Title: Protein content of human MDA-MB-231 triple-negative breast cancer cells (1 to 264 of 3973)

MDA-MB-231 cells, a mesenchymal-like triple-negative breast cancer line, were kept in serum-free medium for 24 hours and then lysed directly in LDS sample buffer. They are the untreated reference cells of a study on protein kinase D, a Golgi kinase that regulates secretion.

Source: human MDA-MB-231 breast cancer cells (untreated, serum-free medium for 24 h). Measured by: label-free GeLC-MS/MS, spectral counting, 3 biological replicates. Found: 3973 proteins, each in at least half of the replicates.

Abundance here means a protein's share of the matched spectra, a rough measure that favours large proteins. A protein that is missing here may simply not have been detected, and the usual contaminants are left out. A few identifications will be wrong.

Neuroblast differentiation-associated protein AHNAK (AHNAK): 1.3%; Plectin (PLEC): 1%; Myosin-9 (MYH9): 0.94%; Heat shock protein HSP 90-alpha (HSP90AA1/HSP90AA5P): 0.91%; Actin, cytoplasmic 1 (ACTB): 0.77%; Fatty acid synthase (FASN): 0.73%; Filamin-B (FLNB): 0.72%; Alpha-actinin-4 (ACTN4): 0.7%; Cytoplasmic dynein 1 heavy chain 1 (DYNC1H1): 0.68%; Vimentin (VIM): 0.64%; Pyruvate kinase PKM (PKM/PKLR): 0.62%; Alpha-enolase (ENO1): 0.54%; Glyceraldehyde-3-phosphate dehydrogenase (GAPDH): 0.52%; Clathrin heavy chain 1 (CLTC): 0.52%; Talin-1 (TLN1): 0.51%; Filamin-A (FLNA): 0.51%; Tubulin beta-4B chain (TUBB4B): 0.51%; Heat shock cognate 71 kDa protein (HSPA8): 0.51%; Elongation factor 1-alpha 1 (EEF1A1/EEF1A1P5): 0.45%; Prelamin-A/C (LMNA): 0.44%; Tubulin alpha-1B chain (TUBA1B/TUBA4B): 0.44%; Heat shock protein HSP 90-beta (HSP90AB1): 0.43%.
Myoferlin (MYOF/ACAT1): 0.41%; Annexin A2 (ANXA2/ANXA2P2): 0.4%; Elongation factor 2 (EEF2): 0.39%; Spectrin beta chain, non-erythrocytic 1 (SPTBN1): 0.39%; Spectrin alpha chain, non-erythrocytic 1 (SPTAN1): 0.38%; Endoplasmic reticulum chaperone BiP (HSPA5): 0.35%; DNA-dependent protein kinase catalytic subunit (PRKDC): 0.34%; Ras GTPase-activating-like protein IQGAP1 (IQGAP1): 0.34%; Endoplasmin (HSP90B1): 0.34%; Filamin-C (FLNC): 0.32%; Alpha-actinin-1 (ACTN1): 0.3%; Transitional endoplasmic reticulum ATPase (VCP): 0.3%; Moesin (MSN): 0.29%; ATP-citrate synthase (ACLY): 0.29%; Fructose-bisphosphate aldolase A (ALDOA): 0.27%; 60 kDa heat shock protein, mitochondrial (HSPD1): 0.26%; Keratin, type II cytoskeletal 8 (KRT8): 0.26%; Vinculin (VCL): 0.24%; Annexin A6 (ANXA6): 0.24%; Leucine-rich PPR motif-containing protein, mitochondrial (LRPPRC/PNPLA8): 0.22%; 14-3-3 protein epsilon (YWHAE): 0.21%; Nucleolin (NCL): 0.2%.
Transketolase (TKT): 0.2%; ATP-dependent 6-phosphofructokinase, platelet type (PFKP): 0.2%; Programmed cell death 6-interacting protein (PDCD6IP): 0.2%; Stress-70 protein, mitochondrial (HSPA9): 0.2%; Neutral alpha-glucosidase AB (GANAB): 0.19%; Stalled ribosome sensor GCN1 (GCN1): 0.19%; ATP-dependent RNA helicase A (DHX9): 0.19%; X-ray repair cross-complementing protein 5 (XRCC5): 0.19%; Heterogeneous nuclear ribonucleoproteins A2/B1 (HNRNPA2B1): 0.19%; Keratin, type I cytoskeletal 18 (KRT18): 0.19%; Triosephosphate isomerase (TPI1): 0.19%; Heterogeneous nuclear ribonucleoprotein U (HNRNPU): 0.19%; Phosphoglycerate kinase 1 (PGK1): 0.19%; Protein disulfide-isomerase A4 (PDIA4): 0.19%; L-lactate dehydrogenase A chain (LDHA/LDHAL6A): 0.18%; Keratin, type II cytoskeletal 7 (KRT7): 0.18%; Heat shock 70 kDa protein 4 (HSPA4): 0.18%; Heat shock 70 kDa protein 1A (HSPA1A/HSPA1B): 0.17%; E3 ubiquitin-protein ligase HUWE1 (HUWE1/CARNS1): 0.17%; Importin-5 (IPO5): 0.17%; Heterogeneous nuclear ribonucleoprotein K (HNRNPK): 0.17%; Bifunctional glutamate/proline--tRNA ligase (EPRS1): 0.17%.
Eukaryotic initiation factor 4A-I (EIF4A1): 0.17%; Annexin A1 (ANXA1): 0.17%; X-ray repair cross-complementing protein 6 (XRCC6): 0.17%; Major vault protein (MVP): 0.17%; Staphylococcal nuclease domain-containing protein 1 (SND1): 0.16%; Multifunctional protein CAD (CAD): 0.16%; Cytoskeleton-associated protein 4 (CKAP4): 0.16%; Protein disulfide-isomerase A3 (PDIA3): 0.16%; Heterogeneous nuclear ribonucleoprotein M (HNRNPM): 0.16%; Heat shock protein 105 kDa (HSPH1): 0.16%; Ubiquitin-like modifier-activating enzyme 1 (UBA1): 0.16%; Microtubule-associated protein 1B (MAP1B/MAP1A): 0.16%; Transcription intermediary factor 1-beta (TRIM28): 0.16%; Profilin-1 (PFN1): 0.16%; Importin subunit beta-1 (KPNB1): 0.16%; Sodium/potassium-transporting ATPase subunit alpha-1 (ATP1A1/ATP1A3): 0.16%; Glycogen phosphorylase, brain form (PYGB): 0.15%; Interleukin enhancer-binding factor 3 (ILF3): 0.15%; WD repeat-containing protein 1 (WDR1): 0.15%; Annexin A5 (ANXA5): 0.15%; Ubiquitin-ribosomal protein eS31 fusion protein (RPS27A): 0.15%; Cofilin-1 (CFL1): 0.15%.
T-complex protein 1 subunit gamma (CCT3): 0.15%; Eukaryotic translation initiation factor 4 gamma 1 (EIF4G1): 0.15%; C-1-tetrahydrofolate synthase, cytoplasmic (MTHFD1): 0.15%; Ribosome-binding protein 1 (RRBP1): 0.15%; 26S proteasome non-ATPase regulatory subunit 2 (PSMD2): 0.15%; Valine--tRNA ligase (VARS1): 0.14%; Tropomyosin alpha-3 chain (TPM3): 0.14%; Stress-induced-phosphoprotein 1 (STIP1): 0.14%; Tubulin beta chain (TUBB/TUBB8B): 0.14%; Exportin-2 (CSE1L): 0.14%; Microtubule-actin cross-linking factor 1, isoforms 1/2/3/4/5 (MACF1): 0.14%; Protein disulfide-isomerase (P4HB): 0.14%; Calpain-2 catalytic subunit (CAPN2): 0.14%; ATP synthase F(1) complex subunit beta, mitochondrial (ATP5F1B): 0.14%; Pre-mRNA-processing-splicing factor 8 (PRPF8): 0.14%; Cathepsin D (CTSD): 0.14%; Histone H4 (H4C1): 0.14%; Polyadenylate-binding protein 1 (PABPC1): 0.14%; Calnexin (CANX): 0.14%; Eukaryotic translation initiation factor 3 subunit A (EIF3A): 0.14%; Peroxiredoxin-1 (PRDX1): 0.13%; Peptidyl-prolyl cis-trans isomerase A (PPIA/PPIAL4F/PPIAL4C/…): 0.13%.
Elongation factor 1-gamma (EEF1G): 0.13%; Threonine--tRNA ligase 1, cytoplasmic (TARS1): 0.13%; Far upstream element-binding protein 2 (KHSRP): 0.13%; Glucose-6-phosphate isomerase (GPI): 0.13%; Splicing factor, proline- and glutamine-rich (SFPQ): 0.13%; Phosphoglycerate mutase 1 (PGAM1/PGAM2/PGAM4): 0.13%; Dihydropyrimidinase-related protein 2 (DPYSL2): 0.13%; Chloride intracellular channel protein 1 (CLIC1): 0.13%; Integrin beta-1 (ITGB1): 0.13%; Unconventional myosin-Ic (MYO1C): 0.13%; Isoleucine--tRNA ligase, cytoplasmic (IARS1): 0.13%; Cullin-associated NEDD8-dissociated protein 1 (CAND1/CAND2): 0.13%; ATP-dependent RNA helicase DHX15 (DHX15): 0.13%; Coatomer subunit alpha (COPA): 0.13%; U5 small nuclear ribonucleoprotein 200 kDa helicase (SNRNP200): 0.12%; 14-3-3 protein zeta/delta (YWHAZ): 0.12%; Bifunctional purine biosynthesis protein ATIC (ATIC): 0.12%; Rab GDP dissociation inhibitor beta (GDI2): 0.12%; Microtubule-associated protein 4 (MAP4): 0.12%; Matrin-3 (MATR3): 0.12%; Kinesin-1 heavy chain (KIF5B): 0.12%; ATP synthase F(1) complex subunit alpha, mitochondrial (ATP5F1A): 0.12%.
Hexokinase-1 (HK1): 0.12%; Small ribosomal subunit protein uS3 (RPS3): 0.12%; Heterogeneous nuclear ribonucleoprotein A1 (HNRNPA1/HNRNPA1L2): 0.12%; Hypoxia up-regulated protein 1 (HYOU1/TEX15): 0.12%; T-complex protein 1 subunit theta (CCT8): 0.12%; T-complex protein 1 subunit alpha (TCP1): 0.12%; AP-2 complex subunit beta (AP2B1): 0.11%; Histone H2B type 2-E (H2BC21/H2BC3/H2BC17/…): 0.11%; Kinectin (KTN1): 0.11%; Probable ATP-dependent RNA helicase DDX17 (DDX17): 0.11%; Arginine--tRNA ligase, cytoplasmic (RARS1): 0.11%; Heterogeneous nuclear ribonucleoprotein L (HNRNPL): 0.11%; Splicing factor 3B subunit 1 (SF3B1): 0.1%; 5'-nucleotidase (NT5E): 0.1%; T-complex protein 1 subunit epsilon (CCT5): 0.1%; Lamina-associated polypeptide 2, isoform alpha (TMPO): 0.1%; Glutamine--tRNA ligase (QARS1): 0.1%; Lamin-B1 (LMNB1): 0.1%; Poly [ADP-ribose] polymerase 1 (PARP1): 0.1%; Nuclear mitotic apparatus protein 1 (NUMA1): 0.1%; Coatomer subunit beta (COPB1): 0.1%; Histone H2A type 1-J (H2AC14/H2AC12/H2AC18/…): 0.1%.
T-complex protein 1 subunit beta (CCT2): 0.1%; Large ribosomal subunit protein uL4 (RPL4): 0.1%; Calreticulin (CALR): 0.1%; Heterogeneous nuclear ribonucleoprotein Q (SYNCRIP): 0.1%; Transferrin receptor protein 1 (TFRC/TFR2): 0.1%; Inosine-5'-monophosphate dehydrogenase 2 (IMPDH2): 0.1%; Protein-glutamine gamma-glutamyltransferase 2 (TGM2): 0.1%; Glycogen phosphorylase, liver form (PYGL): 0.1%; L-lactate dehydrogenase B chain (LDHB/LDHC): 0.1%; Integrin beta-4 (ITGB4): 0.1%; Extended synaptotagmin-1 (ESYT1): 0.1%; Amino acid transporter heavy chain SLC3A2 (SLC3A2): 0.1%; Importin-7 (IPO7): 0.1%; Malate dehydrogenase, mitochondrial (MDH2): 0.099%; Nucleophosmin (NPM1): 0.098%; Small ribosomal subunit protein RACK1 (RACK1): 0.098%; Cytoskeleton-associated protein 5 (CKAP5): 0.097%; Fatty acid CoA ligase Acsl3 (ACSL3): 0.097%; T-complex protein 1 subunit delta (CCT4): 0.096%; ADP/ATP translocase 2 (SLC25A5/SLC25A31): 0.096%; Methionine--tRNA ligase, cytoplasmic (MARS1): 0.095%; 6-phosphogluconate dehydrogenase, decarboxylating (PGD): 0.095%.
Regulator of nonsense transcripts 1 (UPF1): 0.094%; Leukotriene A-4 hydrolase (LTA4H): 0.093%; Small ribosomal subunit protein uS2 (RPSA): 0.093%; Heterogeneous nuclear ribonucleoprotein H (HNRNPH1): 0.092%; Small ribosomal subunit protein eS1 (RPS3A): 0.091%; Nucleoprotein TPR (TPR): 0.09%; T-complex protein 1 subunit eta (CCT7): 0.09%; 26S proteasome non-ATPase regulatory subunit 1 (PSMD1): 0.09%; E3 SUMO-protein ligase RanBP2 (RANBP2/RGPD1/RGPD2): 0.09%; Eukaryotic translation initiation factor 3 subunit B (EIF3B): 0.089%; Large ribosomal subunit protein uL3 (RPL3/RPL3L): 0.089%; DNA damage-binding protein 1 (DDB1): 0.089%; Serpin H1 (SERPINH1): 0.089%; Sarcoplasmic/endoplasmic reticulum calcium ATPase 2 (ATP2A2/ATP2A3): 0.088%; Histone H1.2 (H1-2): 0.088%; FACT complex subunit SPT16 (SUPT16H): 0.088%; Splicing factor 3B subunit 3 (SF3B3): 0.087%; Nicotinamide phosphoribosyltransferase (NAMPT): 0.087%; Adenylyl cyclase-associated protein 1 (CAP1): 0.087%; Desmoplakin (DSP): 0.087%; Heterogeneous nuclear ribonucleoprotein R (HNRNPR): 0.086%; Heat shock protein beta-1 (HSPB1): 0.086%.
Peroxiredoxin-6 (PRDX6): 0.086%; Coatomer subunit beta' (COPB2): 0.086%; Exportin-1 (XPO1): 0.086%; Large ribosomal subunit protein eL8 (RPL7A): 0.086%; Protein Niban 2 (NIBAN2): 0.086%; Transgelin-2 (TAGLN2/TAGLN3): 0.085%; Ezrin (EZR): 0.085%; ATP-dependent RNA helicase DDX1 (DDX1): 0.085%; Non-selective voltage-gated ion channel VDAC1 (VDAC1): 0.084%; Nucleoside diphosphate kinase B (NME2): 0.084%; Serine/threonine-protein phosphatase 2A 65 kDa regulatory subunit A alpha isoform (PPP2R1A): 0.084%; AP-2 complex subunit alpha-1 (AP2A1): 0.084%; Ras GTPase-activating protein-binding protein 1 (G3BP1): 0.084%; Probable ATP-dependent RNA helicase DDX5 (DDX5): 0.084%; General vesicular transport factor p115 (USO1): 0.083%; Leucine--tRNA ligase, cytoplasmic (LARS1): 0.083%; Glutamate dehydrogenase 1, mitochondrial (GLUD1): 0.083%; Dolichyl-diphosphooligosaccharide--protein glycosyltransferase subunit 1 (RPN1): 0.082%; Plastin-3 (PLS3): 0.082%; FACT complex subunit SSRP1 (SSRP1): 0.082%; 116 kDa U5 small nuclear ribonucleoprotein component (EFTUD2): 0.082%; High mobility group protein B1 (HMGB1/HMGB1P1): 0.081%.
Inorganic pyrophosphatase (PPA1): 0.081%; Ribonuclease inhibitor (RNH1): 0.081%; Peptidyl-prolyl cis-trans isomerase FKBP4 (FKBP4): 0.081%; Coatomer subunit gamma-1 (COPG1): 0.08%; Unconventional myosin-VI (MYO6): 0.08%; Aspartate--tRNA ligase, cytoplasmic (DARS1): 0.08%; Peptidyl-prolyl cis-trans isomerase B (PPIB): 0.08%; PDZ and LIM domain protein 5 (PDLIM5): 0.08%; Actin-related protein 3 (ACTR3): 0.08%; Trifunctional enzyme subunit alpha, mitochondrial (HADHA): 0.079%; Eukaryotic translation initiation factor 5A-1 (EIF5A/EIF5AL1): 0.079%; Glucose-6-phosphate 1-dehydrogenase (G6PD): 0.079%; Adenosylhomocysteinase (AHCY): 0.079%; Large ribosomal subunit protein uL18 (RPL5): 0.079%; Cysteine--tRNA ligase, cytoplasmic (CARS1): 0.078%; Puromycin-sensitive aminopeptidase (NPEPPS/NPEPPSL1): 0.078%; Calpain-1 catalytic subunit (CAPN1): 0.078%; Eukaryotic translation initiation factor 4 gamma 2 (EIF4G2): 0.077%; Ubiquitin carboxyl-terminal hydrolase 5 (USP5): 0.077%; Tripeptidyl-peptidase 2 (TPP2): 0.077%; Glucosidase 2 subunit beta (PRKCSH): 0.077%; Chloride intracellular channel protein 4 (CLIC4/CLIC2): 0.077%.
Integrin alpha-6 (ITGA6): 0.076%; Lon protease homolog, mitochondrial (LONP1): 0.076%; Glycine--tRNA ligase (GARS1): 0.076%; Nucleolar RNA helicase 2 (DDX21): 0.076%; Heterogeneous nuclear ribonucleoproteins C1/C2 (HNRNPC): 0.075%; Eukaryotic translation initiation factor 5B (EIF5B): 0.075%; E3 ubiquitin-protein ligase UBR4 (UBR4): 0.075%; Phosphoglucomutase-1 (PGM1): 0.075%; Dynamin-2 (DNM2): 0.075%; Catenin alpha-1 (CTNNA1/CTNNA2/CTNNA3): 0.075%; Y-box-binding protein 1 (YBX1): 0.074%; Integrin alpha-2 (ITGA2): 0.074%; Proliferation-associated protein 2G4 (PA2G4): 0.074%; Epidermal growth factor receptor (EGFR/ERBB2): 0.074%; Eukaryotic translation initiation factor 3 subunit L (EIF3L): 0.074%; Src substrate cortactin (CTTN): 0.074%; EH domain-containing protein 1 (EHD1): 0.074%; Reticulon-4 (RTN4): 0.074%; Acetyl-CoA carboxylase 1 (ACACA): 0.074%; Small ribosomal subunit protein eS4, X isoform (RPS4X/RPS4Y1/RPS4Y2): 0.073%; Perilipin-3 (PLIN3): 0.073%; Ran GTPase-activating protein 1 (RANGAP1): 0.073%.

Large cytoskeletal and scaffold proteins lead the list, including AHNAK, plectin, non-muscle myosin 9, filamins and vimentin. Chaperones, glycolytic enzymes and fatty acid synthase are also abundant. High vimentin fits this line's mesenchymal character.